## Neurospora crassa NCU02479 (Glutamate--ammonia ligase)

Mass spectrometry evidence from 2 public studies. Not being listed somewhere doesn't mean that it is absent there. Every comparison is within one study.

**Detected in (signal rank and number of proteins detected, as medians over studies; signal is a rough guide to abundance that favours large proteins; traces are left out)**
- mycelium  no. 900 of 3600 (1 study)
- conidia  no. 900 of 3600 (1 study)
- cultured cells  no. 920 of 3600 (1 study)